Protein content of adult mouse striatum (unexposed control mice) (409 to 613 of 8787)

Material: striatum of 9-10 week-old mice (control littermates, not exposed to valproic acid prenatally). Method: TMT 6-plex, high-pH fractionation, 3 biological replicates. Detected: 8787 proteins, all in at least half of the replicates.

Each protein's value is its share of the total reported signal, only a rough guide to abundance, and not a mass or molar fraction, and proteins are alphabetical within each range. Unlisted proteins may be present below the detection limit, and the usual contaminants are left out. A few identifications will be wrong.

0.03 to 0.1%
Aak1 – AP2-associated protein kinase 1
Abr – Active breakpoint cluster region-related protein
Acot7 – Cytosolic acyl coenzyme A thioester hydrolase
Actr2 – Actin-related protein 2
Afdn – Afadin
Akap12 – A-kinase anchor protein 12
Aldh1a1 – Aldehyde dehydrogenase 1A1
Aldh2 – Aldehyde dehydrogenase, mitochondrial
Aldh6a1 – Methylmalonate-semialdehyde/malonate-semialdehyde dehydrogenase [acylating], mitochondrial
Anxa7 – Annexin A7
Apc – Adenomatous polyposis coli protein
Arfgef2 – Brefeldin A-inhibited guanine nucleotide-exchange protein 2
Arhgef2 – Rho guanine nucleotide exchange factor 2
Arhgef7 – Rho guanine nucleotide exchange factor 7
Arpc1a – Actin-related protein 2/3 complex subunit 1A
Atad3a – ATPase family AAA domain-containing protein 3A
Atl1 – Atlastin-1
Atp5pd – ATP synthase peripheral stalk subunit d, mitochondrial
Atp6v0d1 – V-type proton ATPase subunit d 1
Bcan – Brevican core protein
Bdh1 – D-beta-hydroxybutyrate dehydrogenase, mitochondrial
Brsk1 – Serine/threonine-protein kinase BRSK1
Cacna1e – Voltage-dependent R-type calcium channel subunit alpha-1E
Cacna2d1 – Voltage-dependent calcium channel subunit alpha-2/delta-1
Cacna2d3 – Voltage-dependent calcium channel subunit alpha-2/delta-3
Camsap2 – Calmodulin-regulated spectrin-associated protein 2
Cask – Peripheral plasma membrane protein CASK
Cct6a – T-complex protein 1 subunit zeta
Cdc42bpa – Serine/threonine-protein kinase MRCK alpha
Cdc42bpb – Serine/threonine-protein kinase MRCK beta
Cend1 – Cell cycle exit and neuronal differentiation protein 1
Clta – Clathrin light chain A
Cltb – Clathrin light chain B
Cntnap2 – Contactin-associated protein-like 2
Copa – Coatomer subunit alpha
Coro1a – Coronin-1A
Coro1c – Coronin-1C
Cplx2 – Complexin-2
Csde1 – Cold shock domain-containing protein E1
Ctnnd2 – Catenin delta-2
Cttn – Src substrate cortactin
Cul1 – Cullin-1
Cul2 – Cullin-2
Cul3 – Cullin-3
Cul5 – Cullin-5
Cyld – Ubiquitin carboxyl-terminal hydrolase CYLD
Dclk1 – Serine/threonine-protein kinase DCLK1
Ddx1 – ATP-dependent RNA helicase DDX1
Ddx3x – ATP-dependent RNA helicase DDX3X
Dgkb – Diacylglycerol kinase beta
Dhx9 – ATP-dependent RNA helicase A
Dip2b – Disco-interacting protein 2 homolog B
Dlg1 – Disks large homolog 1
Dlg3 – Disks large homolog 3
Dlgap2 – Disks large-associated protein 2
Dlgap3 – Disks large-associated protein 3
Dnm3 – Dynamin-3
Dock10 – Dedicator of cytokinesis protein 10
Dock3 – Dedicator of cytokinesis protein 3
Dock4 – Dedicator of cytokinesis protein 4
Dpysl4 – Dihydropyrimidinase-related protein 4
Dstn – Destrin
Dync1li1 – Cytoplasmic dynein 1 light intermediate chain 1
Echs1 – Enoyl-CoA hydratase, mitochondrial
Eef1g – Elongation factor 1-gamma
Eif4g1 – Eukaryotic translation initiation factor 4 gamma 1
Eps15l1 – Epidermal growth factor receptor substrate 15-like 1
Exoc4 – Exocyst complex component 4
Flna – Filamin-A
Gad1 – Glutamate decarboxylase 1
Glod4 – Glyoxalase domain-containing protein 4
Gnb1 – Guanine nucleotide-binding protein G(I)/G(S)/G(T) subunit beta-1
Gnb5 – Guanine nucleotide-binding protein subunit beta-5
Gphn – Gephyrin
Gpm6a – Neuronal membrane glycoprotein M6-a
Gprin3 – G protein-regulated inducer of neurite outgrowth 3
Grin1 – Glutamate receptor ionotropic, NMDA 1
Grin2b – Glutamate receptor ionotropic, NMDA 2B
Grm3 – Metabotropic glutamate receptor 3
Grm5 – Metabotropic glutamate receptor 5
Gucy1b1 – Guanylate cyclase soluble subunit beta-1
Hadha – Trifunctional enzyme subunit alpha, mitochondrial
Hdlbp – Vigilin
Hnrnpl – Heterogeneous nuclear ribonucleoprotein L
Homer1 – Homer protein homolog 1
Hp1bp3 – Heterochromatin protein 1-binding protein 3
Hspa2 – Heat shock-related 70 kDa protein 2
Hspg2 – Basement membrane-specific heparan sulfate proteoglycan core protein
Hyou1 – Hypoxia up-regulated protein 1
Iars2 – Isoleucine--tRNA ligase, mitochondrial
Icam5 – Intercellular adhesion molecule 5
Idh1 – Isocitrate dehydrogenase [NADP] cytoplasmic
Igsf8 – Immunoglobulin superfamily member 8
Iqsec1 – IQ motif and SEC7 domain-containing protein 1
Iqsec2 – IQ motif and SEC7 domain-containing protein 2
Kif1a – Kinesin-like protein KIF1A
Kif2a – Kinesin-like protein KIF2A
Kif5c – Kinesin heavy chain isoform 5C
Klc1 – Kinesin light chain 1
Kpnb1 – Importin subunit beta-1
Lama2 – Laminin subunit alpha-2
Lamb2 – Laminin subunit beta-2
Lamc1 – Laminin subunit gamma-1
Lap3 – Cytosol aminopeptidase
Lasp1 – LIM and SH3 domain protein 1
Lmna – Prelamin-A/C
Lta4h – Leukotriene A-4 hydrolase
Madd – MAP kinase-activating death domain protein
Mag – Myelin-associated glycoprotein
Map2k1 – Dual specificity mitogen-activated protein kinase kinase 1
Map7d2 – MAP7 domain-containing protein 2
Mapre2 – Microtubule-associated protein RP/EB family member 2
Mapre3 – Microtubule-associated protein RP/EB family member 3
Mog – Myelin-oligodendrocyte glycoprotein
Mpp2 – MAGUK p55 subfamily member 2
Mtcl3 – Microtubule cross-linking factor 3
Mthfd1 – C-1-tetrahydrofolate synthase, cytoplasmic
Mtor – Serine/threonine-protein kinase mTOR
Myef2 – Myelin expression factor 2
Myh14 – Myosin-14
Naa15 – N-alpha-acetyltransferase 15, NatA auxiliary subunit
Nars1 – Asparagine--tRNA ligase, cytoplasmic
Ndufa10 – NADH dehydrogenase [ubiquinone] 1 alpha subcomplex subunit 10, mitochondrial
Ndufa4 – Cytochrome c oxidase subunit NDUFA4
Ndufa9 – NADH dehydrogenase [ubiquinone] 1 alpha subcomplex subunit 9, mitochondrial
Ndufs2 – NADH dehydrogenase [ubiquinone] iron-sulfur protein 2, mitochondrial
Necap1 – Adaptin ear-binding coat-associated protein 1
Nipsnap2 – Protein NipSnap homolog 2
Ntm – Neurotrimin
Ogt – UDP-N-acetylglucosamine--peptide N-acetylglucosaminyltransferase 110 kDa subunit
Osbpl8 – Oxysterol-binding protein-related protein 8
Palm – Paralemmin-1
Pals2 – Protein PALS2
Pcbp1 – Poly(rC)-binding protein 1
Pcca – Propionyl-CoA carboxylase alpha chain, mitochondrial
Pdia4 – Protein disulfide-isomerase A4
Pfkl – ATP-dependent 6-phosphofructokinase, liver type
Pgm2l1 – Glucose 1,6-bisphosphate synthase
Phb1 – Prohibitin 1
Phf24 – PHD finger protein 24
Phyhipl – Phytanoyl-CoA hydroxylase-interacting protein-like
Pip4k2b – Phosphatidylinositol 5-phosphate 4-kinase type-2 beta
Pls3 – Plastin-3
Ppfia2 – Liprin-alpha-2
Ppid – Peptidyl-prolyl cis-trans isomerase D
Ppp1cb – Serine/threonine-protein phosphatase PP1-beta catalytic subunit
Ppp1r12a – Protein phosphatase 1 regulatory subunit 12A
Ppp1r7 – Protein phosphatase 1 regulatory subunit 7
Ppp1r9b – Neurabin-2
Prkce – Protein kinase C epsilon type
Prpf8 – Pre-mRNA-processing-splicing factor 8
Prrc2c – Protein PRRC2C
Psat1 – Phosphoserine aminotransferase
Psip1 – PC4 and SFRS1-interacting protein
Psmd1 – 26S proteasome non-ATPase regulatory subunit 1
Psmd2 – 26S proteasome non-ATPase regulatory subunit 2
Psmd3 – 26S proteasome non-ATPase regulatory subunit 3
Ptpn11 – Tyrosine-protein phosphatase non-receptor type 11
Pura – Transcriptional activator protein Pur-alpha
Rab11b – Ras-related protein Rab-11B
Rab14 – Ras-related protein Rab-14
Rab2a – Ras-related protein Rab-2A
Rab3gap2 – Rab3 GTPase-activating protein non-catalytic subunit
Rab7a – Ras-related protein Rab-7a
Rabep1 – Rab GTPase-binding effector protein 1
Rap1gap – Rap1 GTPase-activating protein 1
Rapgef4 – Rap guanine nucleotide exchange factor 4
Rims1 – Regulating synaptic membrane exocytosis protein 1
Rpl4 – Large ribosomal subunit protein uL4
Rps3 – Small ribosomal subunit protein uS3
Rps3a – Small ribosomal subunit protein eS1
Rufy3 – Protein RUFY3
Samm50 – Sorting and assembly machinery component 50 homolog
Sec31a – Protein transport protein Sec31A
Septin8 – Septin-8
Sfpq – Splicing factor, proline- and glutamine-rich
Sirpa – Tyrosine-protein phosphatase non-receptor type substrate 1
Skt – Sickle tail protein
Slc12a2 – Solute carrier family 12 member 2
Slc4a4 – Electrogenic sodium bicarbonate cotransporter 1
Slk – STE20-like serine/threonine-protein kinase
Slmap – Sarcolemmal membrane-associated protein
Snca – Alpha-synuclein
Snd1 – Staphylococcal nuclease domain-containing protein 1
Snrnp200 – U5 small nuclear ribonucleoprotein 200 kDa helicase
Sorbs1 – Sorbin and SH3 domain-containing protein 1
Sorbs2 – Sorbin and SH3 domain-containing protein 2
Srgap3 – SLIT-ROBO Rho GTPase-activating protein 3
St13 – Hsc70-interacting protein
Tars1 – Threonine--tRNA ligase 1, cytoplasmic
Tceal5 – Transcription elongation factor A protein-like 5
Tenm4 – Teneurin-4
Thop1 – Thimet oligopeptidase
Top2b – DNA topoisomerase 2-beta
Ube2o – (E3-independent) E2 ubiquitin-conjugating enzyme UBE2O
Ugp2 – UTP--glucose-1-phosphate uridylyltransferase
Uqcrb – Cytochrome b-c1 complex subunit 7
Uqcrfs1 – Cytochrome b-c1 complex subunit Rieske, mitochondrial
Usp7 – Ubiquitin carboxyl-terminal hydrolase 7
Vamp2 – Vesicle-associated membrane protein 2
Vcan – Versican core protein
Vim – Vimentin
Vwa8 – von Willebrand factor A domain-containing protein 8
Wdfy3 – WD repeat and FYVE domain-containing protein 3
Wnk2 – Serine/threonine-protein kinase WNK2